# Adsl, Adenylosuccinate lyase in Mus musculus (entries 1 to 220 of 441)

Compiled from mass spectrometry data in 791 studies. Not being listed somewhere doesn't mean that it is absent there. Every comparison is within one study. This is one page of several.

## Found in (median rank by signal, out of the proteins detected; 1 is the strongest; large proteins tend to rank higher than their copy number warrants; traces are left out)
  rectus femoris muscle | no. 130 of 2700 (1 study)
  mini-oocytes | no. 200 of 6000 (1 study)
  triceps brachii muscle | no. 210 of 2000 (1 study)
  muscle | no. 280 of 3500 (3 studies, 160 to 330)
  gastrocnemius muscle | no. 250 of 2300 (8 studies, middle half 180 to 320)
  round spermatids | no. 410 of 6100 (2 studies, 360 to 470)
  reticulocytes | no. 240 of 2000 (1 study)
  MH22a cells | no. 440 of 6300 (1 study)
  muscle-tendon junction | no. 340 of 3400 (1 study)
  quadriceps muscle | no. 330 of 3100 (3 studies, 190 to 860)
  spleen T cells | no. 350 of 3300 (1 study)
  E0771 cells | no. 470 of 6000 (1 study)
  ML-1 cells | no. 510 of 7000 (1 study)
  extensor digitorum longus muscle | no. 360 of 3400 (2 studies, 300 to 410)
  spermatocytes | no. 510 of 7000 (1 study)
  plantaris muscle | no. 110 of 300 (1 study)
  Ba/F3 cells | no. 440 of 4900 (3 studies, 290 to 550)
  blood progenitor cells | no. 570 of 8300 (1 study)
  skeletal muscle | no. 350 of 3200 (17 studies, middle half 270 to 400)
  immortalized macrophages | no. 370 of 3400 (2 studies, 320 to 420)
  soleus muscle | no. 370 of 3500 (8 studies, middle half 250 to 450)
  BV-2 cells | no. 500 of 6000 (5 studies, 370 to 780)
  diaphragm | no. 500 of 6100 (1 study)
  Pfa1 cells | no. 420 of 4100 (1 study)
  B16 cells | no. 520 of 5600 (1 study)
  activated B cells | no. 620 of 7800 (2 studies, 520 to 710)
  lens fiber cells | no. 340 of 2300 (1 study)
  CD4+ T cells | no. 560 of 6100 (9 studies, middle half 480 to 740)
  activated CD4+ T cells | no. 490 of 4600 (2 studies, 480 to 500)
  heart infarct border zone | no. 400 of 2900 (1 study)
  cancer-associated fibroblasts | no. 550 of 5500 (1 study)
  tibialis anterior muscle | no. 330 of 1900 (4 studies, 240 to 460)
  iKras PDAC cells | no. 550 of 5100 (1 study)
  LM3 cells | no. 580 of 5800 (1 study)
  gastruloids | no. 550 of 5000 (1 study)
  CT26 cells | no. 360 of 2100 (1 study)
  spermatogonia | no. 620 of 5900 (2 studies, 480 to 760)
  neural progenitor cells | no. 560 of 4600 (2 studies, 520 to 590)
  naive CD4+ T cells | no. 480 of 3500 (4 studies, 240 to 530)
  cytotoxic T cells | no. 670 of 6600 (5 studies, 560 to 880)
  neuroblastoma tumor | no. 760 of 8200 (2 studies, 440 to 1100)
  head | no. 630 of 5800 (1 study)
  AML cells | no. 620 of 5600 (1 study)
  small intestine | no. 650 of 6000 (2 studies, 400 to 910)
  left atrium | no. 620 of 5300 (2 studies, 580 to 650)
  CD8+ T cells | no. 690 of 6500 (15 studies, middle half 530 to 890)
  left ventricle | no. 600 of 4700 (6 studies, 500 to 1200)
  somites | no. 760 of 7500 (1 study)
  B cells | no. 680 of 6000 (3 studies, 630 to 1100)
  MutuDC cells | no. 710 of 6400 (1 study)
  right atrium | no. 670 of 5500 (2 studies, 660 to 680)
  T-cell blasts | no. 580 of 4100 (1 study)
  induced regulatory T cells | no. 560 of 3800 (1 study)
  retinal progenitor cells | no. 630 of 4700 (1 study)
  T cells | no. 660 of 5100 (4 studies, 400 to 900)
  right ventricle | no. 640 of 4800 (4 studies, 550 to 810)
  LLC cells | no. 690 of 5500 (1 study)
  small cell lung cancer cells | no. 710 of 5700 (1 study)
  naive CD8+ T cells | no. 650 of 4700 (2 studies, 460 to 830)
  MII oocytes | no. 700 of 5200 (3 studies, 480 to 1100)
  lacrimal gland | no. 370 of 1500 (1 study)
  B16-F10 cells | no. 840 of 7400 (1 study)
  NIH-3T3 cells | no. 640 of 4300 (9 studies, middle half 630 to 770)
  anterior presomitic mesoderm | no. 860 of 7500 (1 study)
  pluripotent stem cells | no. 840 of 7000 (1 study)
  preCFU-E bone marrow progenitors | no. 670 of 4400 (1 study)
  nucleus pulposus | no. 660 of 4300 (1 study)
  late 2-cell embryo | no. 730 of 5200 (2 studies, 480 to 980)
  full-grown oocytes | no. 570 of 3200 (2 studies, 500 to 650)
  glomeruli | no. 1000 of 9700 (1 study)
  hematopoietic stem cells | no. 720 of 4900 (2 studies, 680 to 760)
  posterior presomitic mesoderm | no. 880 of 7400 (1 study)
  Hoxb8 progenitor cells | no. 720 of 4800 (1 study)
  lymph node T cells | no. 880 of 7000 (1 study)
  MEF cells | no. 760 of 5100 (1 study)
  MPC3 cells | no. 540 of 2500 (1 study)
  preMegE bone marrow progenitors | no. 700 of 4200 (1 study)
  tendon | no. 650 of 3600 (1 study)
  testis | no. 800 of 5500 (8 studies, middle half 730 to 840)
  embryo | no. 800 of 5400 (2 studies, 790 to 800)
  marginal zone B cells | no. 760 of 4900 (1 study)
  thymus | no. 970 of 7800 (3 studies, 280 to 1100)
  splenic marginal zone B cells | no. 770 of 4900 (1 study)
  blood myeloid cells | no. 860 of 6000 (1 study)
  flexor digitorum brevis muscle | no. 460 of 1700 (1 study)
  germinal vesicle oocytes | no. 690 of 3800 (2 studies, 400 to 980)
  pre-B cells | no. 620 of 3000 (2 studies, 540 to 700)
  activated splenocytes | no. 810 of 5000 (1 study)
  hematopoietic progenitor cells | no. 930 of 6600 (1 study)
  embryo head | no. 990 of 7400 (1 study)
  pancreatic cancer cells | no. 980 of 7100 (1 study)
  pancreatic epithelial cells | no. 860 of 5400 (1 study)
  cardiomyocytes | no. 500 of 1800 (3 studies, 480 to 730)
  liver endothelial cells | no. 750 of 4100 (1 study)
  late 1-cell embryo | no. 860 of 5200 (2 studies, 590 to 1100)
  lung adenocarcinoma cells | no. 880 of 5500 (1 study)
  oocytes and preimplantation embryos | no. 610 of 2600 (1 study)
  spleen B cells | no. 920 of 5900 (2 studies, 620 to 1200)
  neural stem cells | no. 720 of 3600 (4 studies, 570 to 820)
  heart left ventricle | no. 610 of 2500 (8 studies, middle half 590 to 620)
  spinal cord macrophages | no. 1100 of 8400 (1 study)
  Neuro-2a cells | no. 870 of 5200 (4 studies, 750 to 1400)
  cardiac endothelial cells | no. 560 of 2100 (1 study)
  spleen | no. 960 of 6300 (12 studies, middle half 660 to 1200)
  Th17 cells | no. 830 of 4600 (2 studies, 380 to 1300)
  neocortex | no. 880 of 5100 (1 study)
  bone marrow | no. 830 of 4400 (4 studies, 490 to 1100)
  AML12 cells | no. 790 of 4100 (3 studies, 550 to 1100)
  embryonic stem cells | no. 880 of 4900 (26 studies, middle half 670 to 1200)
  pericytes | no. 890 of 5000 (1 study)
  bone marrow pro/pre-B cells | no. 810 of 4200 (1 study)
  CLU177 cells | no. 810 of 4100 (1 study)
  osteoclasts | no. 740 of 3400 (1 study)
  activated T cells | no. 610 of 2300 (1 study)
  Hepa 1-6 cells | no. 1000 of 6100 (2 studies, 550 to 1500)
  immortalized bone marrow-derived macrophages | no. 850 of 4400 (5 studies, 460 to 1500)
  alveolar type 2 cells | no. 790 of 3700 (1 study)
  heart | no. 760 of 3400 (36 studies, middle half 590 to 980)
  IMG microglial cells | no. 1100 of 7700 (2 studies, 920 to 1400)
  NCU10K cells | no. 780 of 3600 (1 study)
  fetal liver HSPCs | no. 800 of 3800 (1 study)
  large intestine | no. 1100 of 7300 (1 study)
  preosteoclasts | no. 980 of 5600 (1 study)
  pancreas | no. 1100 of 7000 (3 studies, 940 to 1300)
  lung fibroblasts | no. 1100 of 7100 (1 study)
  natural killer cells | no. 900 of 4600 (2 studies, 670 to 1100)
  brown adipose tissue | no. 880 of 4300 (11 studies, middle half 770 to 1200)
  splenic CD4+ T cells | no. 560 of 1700 (1 study)
  adipose tissue | no. 1100 of 6500 (1 study)
  oocytes | no. 620 of 2000 (8 studies, middle half 530 to 660)
  bone marrow monocytes | no. 880 of 4100 (1 study)
  cultured microglia | no. 1200 of 7000 (1 study)
  CGR8 cells | no. 1100 of 6000 (1 study)
  leukemia stem cells | no. 1100 of 6100 (2 studies, 690 to 1500)
  embryonic fibroblasts | no. 970 of 4800 (26 studies, middle half 600 to 1200)
  muscle satellite cells | no. 720 of 2700 (1 study)
  kidney medullary cells | no. 910 of 4200 (1 study)
  colon (Mus musculus with Citrobacter rodentium) | no. 970 of 4700 (1 study)
  TtT/GF cells | no. 630 of 2000 (1 study)
  lens | no. 790 of 3100 (2 studies, 710 to 870)
  spinal cord neural stem cells | no. 1100 of 5400 (1 study)
  C2C12 cells | no. 1200 of 7200 (1 study)
  Hoxb8-FL cells | no. 740 of 2600 (1 study)
  cone photoreceptors | no. 490 of 1100 (1 study)
  lung tumor | no. 1000 of 5000 (2 studies, 750 to 1300)
  cortical neurons (Mus musculus with West Nile virus) | no. 1000 of 4800 (1 study)
  bEnd.3 cells | no. 1100 of 5300 (2 studies, 910 to 1200)
  submandibular gland | no. 920 of 3900 (1 study)
  lung tumor-derived cells | no. 630 of 1800 (1 study)
  NSC-34 cells | no. 1200 of 6300 (1 study)
  RAW264.7 cells | no. 1100 of 5300 (3 studies, 790 to 1200)
  reprogrammed hepatocytes | no. 930 of 3800 (1 study)
  retina | no. 850 of 3100 (15 studies, middle half 700 to 1100)
  intestinal organoids | no. 1000 of 4600 (3 studies, 950 to 1700)
  BMA3.1A7 cells | no. 1100 of 5500 (1 study)
  peripheral nerve | no. 840 of 2900 (1 study)
  skeletal muscle fibers | no. 630 of 1700 (2 studies, 540 to 720)
  fibroblasts | no. 1200 of 6400 (2 studies, 560 to 1900)
  cecum | no. 1000 of 4200 (1 study)
  peritoneal macrophages | no. 1300 of 6800 (1 study)
  ovary | no. 1300 of 6900 (2 studies, 1100 to 1500)
  Paneth cells | no. 1100 of 4600 (1 study)
  skin fibroblasts | no. 1200 of 5400 (1 study)
  neural retina | no. 1300 of 6200 (2 studies, 1200 to 1400)
  mIMCD-3 cells | no. 1100 of 5100 (2 studies, 730 to 1600)
  cortical cultures | no. 1000 of 4200 (1 study)
  N9 microglia | no. 1300 of 6300 (1 study)
  peritoneal exudate cells | no. 1100 of 4700 (1 study)
  cardiac outflow tract | no. 1300 of 6200 (1 study)
  peritoneal mast cells | no. 1100 of 4700 (1 study)
  sciatic nerve | no. 1200 of 5500 (6 studies, 650 to 2600)
  Pfa1 embryonic fibroblasts | no. 720 of 1900 (1 study)
  bone marrow-derived macrophages | no. 1200 of 5100 (11 studies, middle half 1000 to 1400)
  mammary tumor cells | no. 860 of 2800 (2 studies, 590 to 1100)
  cortical cultures (Mus musculus with Human alphaherpesvirus 1) | no. 1100 of 4100 (1 study)
  blood basophils | no. 1000 of 3700 (1 study)
  subcutaneous white adipose tissue | no. 1300 of 6100 (3 studies, 1300 to 1500)
  Paneth cells (Mus musculus with Salmonella enterica) | no. 1100 of 4600 (1 study)
  pancreatic islets | no. 1300 of 5900 (5 studies, 1100 to 1400)
  lung | no. 1200 of 5000 (21 studies, middle half 980 to 1400)
  midbrain | no. 1200 of 5100 (1 study)
  glomerulus | no. 1200 of 5100 (4 studies, 1100 to 1500)
  J774A.1 cells | no. 1300 of 5900 (1 study)
  cortico-hippocampal neurons | no. 1100 of 3800 (1 study)
  2-cell embryo | no. 740 of 1800 (2 studies, 520 to 960)
  Th2 cells | no. 1500 of 7200 (2 studies, 1300 to 1600)
  colon | no. 1000 of 3400 (11 studies, middle half 930 to 1200)
  RAW264.7 cells (Mus musculus with Streptococcus suis) | no. 930 of 2800 (1 study)
  forebrain | no. 1500 of 7600 (1 study)
  thoracic aorta | no. 1600 of 7900 (1 study)
  blastocyst | no. 1100 of 4200 (5 studies, 790 to 1800)
  kidney | no. 1300 of 5100 (27 studies, middle half 970 to 1500)
  distal colon | no. 1400 of 6000 (1 study)
  embryonic cerebral cortex | no. 1400 of 6200 (2 studies, 810 to 2000)
  tenocytes | no. 1400 of 6200 (1 study)
  gonadal adipose tissue | no. 1400 of 6400 (1 study)
  spinal cord stem cell cultures | no. 1300 of 4900 (1 study)
  proximal colon | no. 1400 of 5900 (1 study)
  lung neutrophils | no. 1200 of 4000 (2 studies, 880 to 1400)
  Hoxb8-derived neutrophils | no. 1200 of 3900 (1 study)
  1-cell embryo | no. 830 of 2000 (2 studies, 680 to 980)
  spinal cord | no. 1100 of 3400 (4 studies, 670 to 1600)
  cortical neurons | no. 1300 of 5200 (8 studies, middle half 1100 to 1600)
  4-cell embryo | no. 770 of 1700 (4 studies, 540 to 990)
  bone marrow neutrophils | no. 1100 of 3700 (4 studies, 490 to 2000)
  subcutaneous adipose tissue | no. 1500 of 6200 (2 studies, 1300 to 1600)
  8-cell embryo | no. 820 of 1900 (4 studies, 570 to 1100)
  Y1 cells | no. 1100 of 3400 (1 study)
  calvarial osteoblasts | no. 1300 of 4800 (1 study)
  olfactory bulb | no. 1100 of 3600 (3 studies, 780 to 1900)
  striatum | no. 1400 of 5700 (7 studies, 1100 to 2300)
  rod photoreceptors | no. 620 of 1100 (1 study)
  nucleus accumbens | no. 1400 of 5400 (1 study)
  brainstem | no. 1400 of 5000 (2 studies, 1100 to 1600)
  MIN6 cells | no. 1500 of 5600 (2 studies, 850 to 2100)
  cornea | no. 650 of 1100 (1 study)
  blood plasma | no. 850 of 1900 (2 studies, 740 to 960)
  colon crypt stem cells | no. 780 of 1600 (1 study)
  ileum | no. 1200 of 3800 (2 studies, 1000 to 1400)
  tail tendon | no. 950 of 2300 (1 study)